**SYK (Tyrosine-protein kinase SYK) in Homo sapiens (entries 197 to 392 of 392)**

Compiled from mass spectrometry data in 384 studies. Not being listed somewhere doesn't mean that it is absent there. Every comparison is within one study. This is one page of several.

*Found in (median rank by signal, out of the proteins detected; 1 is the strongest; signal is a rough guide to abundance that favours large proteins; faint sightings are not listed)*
  HT-29 cells  rank 4200 of 8300 (4 studies, 1800 to 4700)
  EBC-1 cells  rank 3900 of 7100 (1 study)
  A431 cells  rank 4100 of 8000 (2 studies, 3700 to 4500)
  enteroids  rank 3700 of 6300 (1 study)
  anterior lens capsule  rank 3400 of 5500 (1 study)
  cultured cancer cells  rank 4300 of 8300 (1 study)
  iPSC-derived neurons  rank 3800 of 6600 (1 study)
  sperm  rank 3400 of 5000 (3 studies, 2900 to 4900)
  HEK293 cells  rank 4300 of 8100 (13 studies, middle half 3000 to 4800)
  skin organoid epidermis  rank 4100 of 7100 (1 study)
  SH-SY5Y cells  rank 4800 of 9400 (3 studies, 3600 to 5200)
  adrenal gland  rank 4100 of 6900 (2 studies, 4000 to 4300)
  NCI-H292 cells  rank 3900 of 6000 (1 study)
  WM239A cells  rank 4300 of 7200 (1 study)
  SU.86.86 cells  rank 4600 of 7900 (1 study)
  MCF-7 cells  rank 4400 of 7400 (7 studies, 3300 to 5500)
  exocrine pancreas  rank 4300 of 6700 (1 study)
  SNU-C5 cells (Homo sapiens with Escherichia coli)  rank 5000 of 9100 (1 study)
  QBI-293 cells  rank 4400 of 7000 (1 study)
  cancer cell lines  rank 4300 of 6600 (1 study)
  KYSE-270 cells  rank 4800 of 8300 (1 study)
  SNU-C5 cells  rank 4800 of 8000 (1 study)
  HMy2.C1R cells  rank 4800 of 7700 (1 study)
  medulloblastoma  rank 4900 of 8200 (1 study)
  renal proximal tubular epithelial cells  rank 4700 of 7500 (1 study)
  medulloblastoma tumor  rank 5000 of 8300 (1 study)
  cultured breast cell line  rank 4600 of 6900 (1 study)
  renal proximal tubular epithelial cells (Homo sapiens with BK polyomavirus)  rank 4900 of 7500 (1 study)
  SK-MEL-28 cells  rank 5800 of 11000 (1 study)
  H441 cells  rank 5000 of 7700 (2 studies, 4900 to 5000)
  BT-20 cells  rank 5100 of 8100 (1 study)
  jejunal enteroids  rank 4700 of 6700 (1 study)
  T47D cells  rank 4800 of 6900 (1 study)
  1321N1 cells  rank 6000 of 11000 (1 study)
  prostate cancer organoids  rank 4900 of 7100 (1 study)
  gastric cancer cell lines  rank 5100 of 7500 (1 study)
  HEK293T cells  rank 5600 of 8500 (2 studies, 4700 to 6400)
  HCT116 cells  rank 6300 of 11000 (1 study)
  T-REx-293 cells  rank 5800 of 8900 (1 study)

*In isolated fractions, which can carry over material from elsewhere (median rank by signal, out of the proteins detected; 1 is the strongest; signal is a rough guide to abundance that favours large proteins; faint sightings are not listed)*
  blood plasma, extracellular vesicles  rank 240 of 830 (1 study)
  neutrophils, cytosol  rank 330 of 1500 (1 study)
  MDS-L cells, nucleus  rank 450 of 2400 (1 study)
  bone marrow, extracellular vesicles  rank 280 of 950 (1 study)
  PLB-985 cells, extracellular vesicles  rank 380 of 1500 (1 study)
  PLB-985 cells, extracellular vesicles (Homo sapiens with Aspergillus fumigatus)  rank 380 of 1500 (1 study)
  BEL-1 cells, cell surface  rank 500 of 2300 (1 study)
  platelets, secretome  rank 470 of 1900 (1 study)
  MOLM-13 cells, mitochondria  rank 560 of 2100 (1 study)
  MOLM-14 cells, extracellular vesicles  rank 730 of 2800 (1 study)
  KG-1a cells, SMA-resistant membranes  rank 730 of 2700 (1 study)
  Jurkat cells, extracellular vesicles  rank 1300 of 4600 (1 study)
  HEK293F cells, cytoplasm  rank 1700 of 5700 (1 study)

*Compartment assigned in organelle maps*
  cytosol  NCI-H727 cells, HEK293 cells
  cytosol, including cytoskeleton  MCF7 cells

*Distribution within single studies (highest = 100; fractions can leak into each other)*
  haematopoietic and lymphoid cancer cell lines 100, large intestine cancer cell lines 63, biliary tract cancer cell lines 38, stomach cancer cell lines 29, down to thyroid cancer cells 9
  HCC1954 cells 100, LCC2 cells 75, SK-BR-3 cells 56, MCF7 cells 54, down to HCC1569 cells 27
  HCC2157 cells 100, MDA-MB-468 cells 69, HCC1599 cells 58, HCC1937 cells 45, down to BT-549 cells 30
  Kupffer cells 100
  RKO cells 100, HT-29 cells 94, induced pluripotent stem cells 17
  BEL-1 cells cell surface 100, KOPN-8 cells cell surface 41, EBV B lymphoblastoid cells cell surface 11, REH cells cell surface 5, down to TOM-1 cells cell surface 2
  OCI-AML2 cells 100, OCI-AML5 cells 89, SIG-M5 cells 88, MV4-11 cells 81, down to SET-2 cells 2
  380 cells 100, COG-LL-394h cells 89, COG-LL-355h cells 89, COG-LL-402h cells 81, down to P12-ICHIKAWA cells 14
  TT cells 100, SU.86.86 cells 52, KYSE-270 cells 47, COR-L24 cells 7
  CAL-33 cells 100, Jurkat cells 72, SK-N-AS cells 65, HEK293T cells 31
  stromal vascular fraction 100, white adipose tissue 34
  Jurkat cells 100, A431 cells 71, K562 cells 69, MCF7 cells 23, down to LPS141 cells 14
  NOMO-1 cells 100, MOLM-16 cells 39, K562 cells 30

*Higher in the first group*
  H9 human embryonic stem cells differentiating into induced neurons by NGN2 induction; day 1 vs day 0 of neuronal differentiation: 1.6x (n=2)
  H9 human embryonic stem cells differentiating into induced neurons by NGN2 induction; day 2 vs day 0 of neuronal differentiation: 1.7x (n=2)
  H9 human embryonic stem cells differentiating into induced neurons by NGN2 induction; day 4 vs day 0 of neuronal differentiation: 1.5x (n=2)
  H9 human embryonic stem cells differentiating into induced neurons by NGN2 induction; day 12 vs day 0 of neuronal differentiation: 1.3x (n=2)
  human iPSC-derived cells carrying doxycycline-inducible NGN2, cultured feeder-free; day 14 of neuronal induction vs undifferentiated iPSCs: quantified only in Day 14 neurons (n=3)
  human jejunal enteroids derived from adult stem cells; basal-out suspension culture vs Matrigel culture, both in differentiation medium for 6 days: 3.2x (n=4)
  human jejunal enteroids derived from adult stem cells; apical-out suspension culture vs Matrigel culture, both in differentiation medium for 6 days: 2.8x (n=4)
  human K029A melanoma cells; pitavastatin (24 h) vs DMSO, in BRAF-inhibitor resistant cells: 1.4x (n=3)
  kidney organoids differentiated from human induced pluripotent stem cells; day 34 vs day 22 of differentiation: 7.6x (n=3)
  liver tissue from patients with hepatocellular carcinoma; hepatocellular carcinoma tumor vs adjacent non-tumor tissue: 1.9x (n=124)
  formalin-fixed paraffin-embedded liver tissue from patients with hepatocellular carcinoma; lymphocyte-rich hepatocellular carcinoma vs adjacent normal tissue: 2.4x (n=13)
  human MCF7 breast cancer cells; long-term estrogen deprivation vs parental regular medium: 1.8x (n=3)
  laser-microdissected cells from formalin-fixed prostate tissue of a patient with signet ring cell carcinoma; signet ring carcinoma cells vs non-cancerous epithelial cells: 3.4x (n=3)
  human RC-K8 lymphoma cell clones; ZNF217 knockout vs wild type: 5x (n=4)
  human SH-SY5Y neuroblastoma cells; FT671 vs DMSO, undifferentiated: quantified only in Undiff FT671 (n=3)
  full-thickness skin biopsies from leg wounds of healthy older adults; 2 days after wounding vs 1 day after wounding: 1.8x (n=14)
  full-thickness skin biopsies from leg wounds of healthy older adults; 7 days after wounding vs 1 day after wounding: 1.7x (n=14)
  sonicate fluid from arthroplasty components removed at revision surgery from people; periprosthetic joint infection vs non-infectious arthroplasty failure: 4.8x (n=24)
  human SW620 colorectal adenocarcinoma cells vs human SW480 colorectal adenocarcinoma cells; SW620 vs SW480 cells: 1.4x (n=3)
  human naive pluripotent stem cells differentiated in 2D culture toward trophectoderm; 2% DMSO vs N2B27 medium without DMSO: 1.7x

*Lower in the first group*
  primary B cells isolated from human peripheral blood and cultured; EBV infection (2 days) vs uninfected: 2.1x (n=3)
  primary B cells isolated from human peripheral blood and cultured; EBV infection (4 days) vs uninfected: 3x (n=3)
  primary B cells isolated from human peripheral blood and cultured; EBV infection (7 days) vs uninfected: 3x (n=3)
  primary B cells isolated from human peripheral blood and cultured; EBV infection (14 days) vs uninfected: 3.4x (n=3)
  primary B cells isolated from human peripheral blood and cultured; EBV infection (28 days) vs uninfected: 3.7x (n=3)
  sorted CD14++CD16- classical blood monocytes of adults; ARDS vs healthy control: 1.9x (n=4)
  primary chronic lymphocytic leukemia B cells from peripheral blood of patients, cultured ex vivo; 48 h after BCR stimulation vs before stimulation: 1.8x (n=6)
  primary chronic lymphocytic leukemia B cells from peripheral blood of patients, cultured ex vivo; 96 h after BCR stimulation vs before stimulation: 4.1x (n=6)
  colorectal cancer patient-derived organoid cells expanded in culture; interferon gamma (600 ng/ml, 48 h) vs DMSO vehicle control: 1.6x (n=3)
  FACS-sorted erythroid cells from in vitro differentiation of human CD34+ hematopoietic stem and progenitor cells; orthochromatic stage vs polychromatophilic stage: 1.7x (n=4)
  laser-microdissected epithelial cells from human fallopian tube lesions and high-grade serous carcinoma; invasive carcinoma vs FOXJ1-negative epithelium: 1.6x (n=6)
  human K029A melanoma cells; chronic BRAF-inhibitor resistant vs parental, both DMSO-treated: 12x (n=3)
  laser-microdissected cells from FFPE lymph node tissue of a patient with composite lymphoma; classical Hodgkin lymphoma cells vs germinal centre B cells: 3.1x (n=4, technical repeats)
  laser-microdissected cells from FFPE lymph node tissue of a patient with composite lymphoma; classical Hodgkin lymphoma cells vs small lymphocytic lymphoma cells: 2.8x (n=4, technical repeats)
  FACS-sorted green-labelled human M1B26 cells (transformed MCF10A derivative) vs FACS-sorted red-labelled human MCF10A breast epithelial cells; transformed M1B26 cells vs MCF10A cells: 2x (n=5)
  monocyte-derived myeloid cells from healthy human blood donors vs monocytes from healthy human blood donors; M1 macrophages vs monocytes: 2.1x (n=3)
  monocyte-derived myeloid cells from healthy human blood donors vs monocytes from healthy human blood donors; M2 macrophages vs monocytes: 2x (n=3)
  human OE33 oesophageal adenocarcinoma cells; radioresistant OE33R vs parental radiosensitive OE33P: 1.5x (n=4)
  sputum of adults and adolescents; primary ciliary dyskinesia vs cystic fibrosis before therapy: 2.2x (n=29)
  sputum of people with cystic fibrosis; ELX/TEZ/IVA treatment vs baseline before treatment: 1.8x (n=23)
  human SW620 colorectal cancer cells; oxaliplatin vs untreated, both with OGT knockdown: 3.3x (n=3)
  PMA-differentiated human THP-1 macrophages vs human THP-1 cells; PMA-differentiated M0 macrophages vs undifferentiated THP-1 monocytes: 1.9x (n=3)

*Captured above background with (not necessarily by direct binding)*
  anti-HA pull-downs from human HEK293 cells; CPOX-HA pull-down vs mock: quantified only in CPOX-HA (n=4)
  XO44 kinase-probe pull-downs from human HEK293T cells; XO44 probe vs no probe: quantified only in probe only (n=2)
  streptavidin pull-downs from human MV4-11 cells; XO44 probe vs DMSO without probe: 340x (n=2)
  XO44 probe pull-downs from human MV4-11 cells; XO44 probe vs no-probe vehicle: 10x (n=2)
  XO44 probe pull-downs from human MV4-11 cells; 1 µM XO44 probe vs no probe (DMSO only): 34x (n=2)

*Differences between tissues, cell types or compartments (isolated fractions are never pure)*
  archival FFPE triple-negative breast cancer tissue, laser-microdissected cellular neighborhoods; immune-enriched vs tumor-enriched cellular neighborhood: quantified only in immune-enriched (n=4)
  conditioned medium of human DiFi colorectal cancer cells; exomeres vs extracellular vesicle pellet, 2D culture: quantified only in EV pellet 2D (n=3)
  conditioned medium of human DiFi colorectal cancer cells; supermeres vs extracellular vesicle pellet, 2D culture: quantified only in EV pellet 2D (n=3)
  Homo sapiens; HT-29 cells vs iPSCs: 5.5x higher (n=3)
  extracellular vesicles from conditioned medium of human Jurkat cells; 100,000 g pellet vs 10,000 g pellet: 2.5x higher (n=3)
  Homo sapiens; RKO cells vs iPSCs: 5.9x higher (n=3)
  human SW480 colorectal cancer cells; large extracellular vesicles vs cell lysate: 2.4x higher (n=3)
  human SW480 colorectal cancer cells; small membrane-bound remnants vs cell lysate: 2.3x higher (n=3)
  human SW620 colorectal cancer cells; small extracellular vesicles vs cell lysate: 1.8x lower (n=3)
  human SW620 colorectal cancer cells; small membrane-bound remnants vs cell lysate: 1.7x lower (n=3)
  Homo sapiens; whole adipose tissue vs stromal vascular fraction: 2.9x lower (n=7)

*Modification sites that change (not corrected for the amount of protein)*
  K124 ubiquitination (GlyGly on lysine) (P43405): human TMD8 B-cell lymphoma cells; CSK inhibitor (5 min) vs DMSO: 2.5x higher (n=2)
  K151 ubiquitination (GlyGly on lysine) (P43405): human TMD8 B-cell lymphoma cells expressing analog-sensitive CSK-T266G; 3-IB-PP1 (5 min) vs DMSO: 2.2x higher (n=3)
  K334 ubiquitination (GlyGly on lysine) (P43405): human TMD8 B-cell lymphoma cells; CSK inhibitor (5 min) vs DMSO: 1.7x higher (n=2)
  S279 phosphorylation (P43405): human BL-2 Burkitt lymphoma cells; 30 min anti-IgM stimulation vs unstimulated, both with DMSO solvent: 1.3x higher (n=2)
  S295 phosphorylation (P43405): human BL-2 Burkitt lymphoma cells; 30 min anti-IgM stimulation vs unstimulated, both with DMSO solvent: 3.8x higher (n=2)
  S295 phosphorylation (P43405): mononuclear cells from acute myeloid leukemia patient blood, snap-frozen; overnight delay vs direct processing, both snap-frozen: 13x higher (n=2)
  S297 phosphorylation (P43405): human BL-2 Burkitt lymphoma cells; 30 min anti-IgM stimulation vs unstimulated, both with DMSO solvent: 2.4x higher (n=2)
  S297 phosphorylation (P43405): mononuclear cells from acute myeloid leukemia patient blood, snap-frozen; overnight delay vs direct processing, both snap-frozen: 7.9x higher (n=2)
  S297 phosphorylation (P43405): human skin-derived mast cells cultured from skin; SCF (8 min) vs untreated: 2.5x higher (n=3)
  S297 phosphorylation (P43405): human skin-derived mast cells cultured from skin; SCF (30 min) vs untreated: 2.6x higher (n=3)
  S297 phosphorylation (P43405): human skin-derived mast cells cultured from foreskin tissue; SCF (8 min) vs untreated: 2.5x higher (n=3)
  S297 phosphorylation (P43405): human skin-derived mast cells cultured from foreskin tissue; SCF (30 min) vs untreated: 2.6x higher (n=3)
  S297 phosphorylation (P43405): human SW-480 colorectal adenocarcinoma cells; LB-100 (4 µM, 12 h) vs untreated: 1.7x higher (n=4)
  S316 phosphorylation (P43405): human BL-2 Burkitt lymphoma cells; 30 min anti-IgM stimulation vs unstimulated, both with DMSO solvent: 1.4x lower (n=2)
  S319 phosphorylation (P43405): washed blood platelets from healthy adult volunteers; CRP-XL (10 µg/ml, 5 min) vs resting: 1.9x higher (n=5)
  S350 phosphorylation (P43405): human BL-2 Burkitt lymphoma cells; 30 min anti-IgM stimulation vs unstimulated, both with DMSO solvent: 2.1x higher (n=2)
  S379 phosphorylation (P43405): human BL-2 Burkitt lymphoma cells; 30 min anti-IgM stimulation vs unstimulated, both with DMSO solvent: 2.1x higher (n=2)
  T283 phosphorylation (P43405): human BL-2 Burkitt lymphoma cells; 30 min anti-IgM stimulation vs unstimulated, both with DMSO solvent: 3x higher (n=2)
  Y131 phosphorylation (P43405): human BL-2 Burkitt lymphoma cells; 30 min anti-IgM stimulation vs unstimulated, both with DMSO solvent: 4.2x higher (n=2)
  Y131 tyrosine phosphorylation (P43405): human TMD8 B-cell lymphoma cells expressing analog-sensitive CSK-T266G; 3-IB-PP1 (15 min) vs DMSO: 2x lower (n=2)
  Y131 tyrosine phosphorylation (P43405): human TMD8 B-cell lymphoma cells expressing analog-sensitive CSK-T266G; 3-IB-PP1 (120 min) vs DMSO: 1.6x lower (n=2)
  Y131 tyrosine phosphorylation (P43405): human TMD8 B-cell lymphoma cells; CSK inhibitor (15 min) vs DMSO: 1.8x lower (n=3)
  Y203 tyrosine phosphorylation (P43405): human DOHH2 B-cell lymphoma cells; CSK inhibitor (15 min) vs DMSO: 1.6x higher (n=3)
  Y203 tyrosine phosphorylation (P43405): human DOHH2 B-cell lymphoma cells; CSK inhibitor (120 min) vs DMSO: 1.8x higher (n=3)
  Y296 phosphorylation (P43405): human BL-2 Burkitt lymphoma cells; 30 min anti-IgM stimulation vs unstimulated, both with DMSO solvent: 6.4x higher (n=2)
  Y296 tyrosine phosphorylation (P43405): human TMD8 B-cell lymphoma cells expressing analog-sensitive CSK-T266G; 3-IB-PP1 (15 min) vs DMSO: 2.2x higher (n=2)
  Y296 tyrosine phosphorylation (P43405): human TMD8 B-cell lymphoma cells; CSK inhibitor (15 min) vs DMSO: 1.7x higher (n=3)
  Y323 phosphorylation (P43405): human BL-2 Burkitt lymphoma cells; 30 min anti-IgM stimulation vs unstimulated, both with DMSO solvent: 3.2x higher (n=2)
  Y323 phosphorylation (P43405): washed blood platelets from healthy adult volunteers; CRP-XL (10 µg/ml, 5 min) vs resting: 7x higher (n=5)
  Y323 tyrosine phosphorylation (P43405): human HBL1 B-cell lymphoma cells; CSK inhibitor (120 min) vs DMSO: 1.6x lower (n=3)
  Y323 phosphotyrosine (P43405): human TMD8 lymphoma cells expressing BTK; pirtobrutinib vs DMSO in wild-type BTK cells: 2.5x higher (n=2)
  Y323 phosphotyrosine (P43405): human TMD8 lymphoma cells expressing BTK; pirtobrutinib vs DMSO in BTK L528W cells: 2x higher (n=3)
  Y323 tyrosine phosphorylation (P43405): human TMD8 B-cell lymphoma cells; CSK inhibitor (120 min) vs DMSO: 2.4x lower (n=3)
  Y348 phosphorylation (P43405): human BL-2 Burkitt lymphoma cells; 30 min anti-IgM stimulation vs unstimulated, both with DMSO solvent: 2.4x higher (n=2)
  Y348 phosphotyrosine (P43405): washed blood platelets from healthy adult volunteers; CRP-XL (10 µg/ml, 5 min) vs resting: 29x higher (n=5)
  Y352 phosphorylation (P43405): human BL-2 Burkitt lymphoma cells; 30 min anti-IgM stimulation vs unstimulated, both with DMSO solvent: 2.1x higher (n=2)
  Y352 phosphorylation (P43405): washed blood platelets from healthy adult volunteers; CRP-XL (10 µg/ml, 5 min) vs resting: 3.2x higher (n=5)
  Y352 tyrosine phosphorylation (P43405): human DOHH2 B-cell lymphoma cells; CSK inhibitor (15 min) vs DMSO: 2.1x higher (n=3)
  Y352 tyrosine phosphorylation (P43405): human DOHH2 B-cell lymphoma cells; CSK inhibitor (120 min) vs DMSO: 1.6x lower (n=3)
  Y352 tyrosine phosphorylation (P43405): human HBL1 B-cell lymphoma cells; CSK inhibitor (120 min) vs DMSO: 2.6x lower (n=3)
  Y352 phosphotyrosine (P43405): human TMD8 lymphoma cells expressing BTK; pirtobrutinib vs DMSO in wild-type BTK cells: 1.8x higher (n=2)
  Y352 phosphotyrosine (P43405): human TMD8 lymphoma cells expressing BTK; pirtobrutinib vs DMSO in BTK L528W cells: 1.8x higher (n=3)
  Y352 tyrosine phosphorylation (P43405): human TMD8 B-cell lymphoma cells expressing analog-sensitive CSK-T266G; 3-IB-PP1 (120 min) vs DMSO: 1.7x lower (n=2)
  Y352 tyrosine phosphorylation (P43405): human TMD8 B-cell lymphoma cells; CSK inhibitor (120 min) vs DMSO: 2.6x lower (n=3)
  Y364 phosphorylation (P43405): human BL-2 Burkitt lymphoma cells; 30 min anti-IgM stimulation vs unstimulated, both with DMSO solvent: 6.1x higher (n=2)
  Y364 phosphorylation (P43405): washed blood platelets from healthy adult volunteers; CRP-XL (10 µg/ml, 5 min) vs resting: 19x higher (n=5)
  Y364 tyrosine phosphorylation (P43405): human TMD8 B-cell lymphoma cells; CSK inhibitor (120 min) vs DMSO: 2.4x lower (n=3)
  Y389 phosphorylation (P43405): human BL-2 Burkitt lymphoma cells; 30 min anti-IgM stimulation vs unstimulated, both with DMSO solvent: 3.2x higher (n=2)
  Y389 tyrosine phosphorylation (P43405): human TMD8 B-cell lymphoma cells; CSK inhibitor (120 min) vs DMSO: 2x higher (n=3)
  Y507 tyrosine phosphorylation (P43405): human TMD8 B-cell lymphoma cells; CSK inhibitor (15 min) vs DMSO: 1.7x lower (n=3)
  Y525 phosphorylation (P43405): human BL-2 Burkitt lymphoma cells; 30 min anti-IgM stimulation vs unstimulated, both with DMSO solvent: 4.1x higher (n=2)
  Y525 phosphotyrosine (P43405): washed blood platelets from healthy adult volunteers; CRP-XL (10 µg/ml, 5 min) vs resting: 11x higher (n=5)
  Y525 tyrosine phosphorylation (P43405): human TMD8 B-cell lymphoma cells expressing analog-sensitive CSK-T266G; 3-IB-PP1 (15 min) vs DMSO: 1.7x higher (n=2)
  Y525 tyrosine phosphorylation (P43405): human TMD8 B-cell lymphoma cells; CSK inhibitor (15 min) vs DMSO: 1.8x higher (n=3)
  Y526 phosphorylation (P43405): human BL-2 Burkitt lymphoma cells; 30 min anti-IgM stimulation vs unstimulated, both with DMSO solvent: 2.4x higher (n=2)
  Y526 phosphotyrosine (P43405): washed blood platelets from healthy adult volunteers; CRP-XL (10 µg/ml, 5 min) vs resting: 5.8x higher (n=5)
  Y526 tyrosine phosphorylation (P43405): human DOHH2 B-cell lymphoma cells; CSK inhibitor (15 min) vs DMSO: 2.2x higher (n=3)
  Y526 phosphotyrosine (P43405): human TMD8 lymphoma cells expressing BTK; pirtobrutinib vs DMSO in BTK L528W cells: 1.5x higher (n=3)
  Y526 tyrosine phosphorylation (P43405): human TMD8 B-cell lymphoma cells expressing analog-sensitive CSK-T266G; 3-IB-PP1 (120 min) vs DMSO: 2x lower (n=2)
  Y526 tyrosine phosphorylation (P43405): human TMD8 B-cell lymphoma cells; CSK inhibitor (120 min) vs DMSO: 1.8x lower (n=3)
  Y629 phosphotyrosine (P43405): human TMD8 lymphoma cells expressing BTK; pirtobrutinib vs DMSO in wild-type BTK cells: 2.8x higher (n=2)
  Y629 phosphotyrosine (P43405): human TMD8 lymphoma cells expressing BTK; pirtobrutinib vs DMSO in BTK L528W cells: 2.2x higher (n=3)
  Y630 phosphorylation (P43405): human BL-2 Burkitt lymphoma cells; 30 min anti-IgM stimulation vs unstimulated, both with DMSO solvent: 1.7x higher (n=2)
  Y630 phosphotyrosine (P43405): washed blood platelets from healthy adult volunteers; CRP-XL (10 µg/ml, 5 min) vs resting: 25x higher (n=5)
  Y630 tyrosine phosphorylation (P43405): human HBL1 B-cell lymphoma cells; CSK inhibitor (15 min) vs DMSO: 2x higher (n=3)
  Y630 tyrosine phosphorylation (P43405): human TMD8 B-cell lymphoma cells; CSK inhibitor (15 min) vs DMSO: 3.5x higher (n=3)
  Y631 phosphorylation (P43405): human BL-2 Burkitt lymphoma cells; 30 min anti-IgM stimulation vs unstimulated, both with DMSO solvent: 1.5x higher (n=2)
  Y631 tyrosine phosphorylation (P43405): human HBL1 B-cell lymphoma cells; CSK inhibitor (15 min) vs DMSO: 1.6x higher (n=3)
  Y631 tyrosine phosphorylation (P43405): human TMD8 B-cell lymphoma cells; CSK inhibitor (15 min) vs DMSO: 2.2x higher (n=3)
  Y631 tyrosine phosphorylation (P43405): human TMD8 B-cell lymphoma cells; CSK inhibitor (120 min) vs DMSO: 2.6x higher (n=3)
  Y74 phosphorylation (P43405): human BL-2 Burkitt lymphoma cells; 30 min anti-IgM stimulation vs unstimulated, both with DMSO solvent: 3.8x higher (n=2)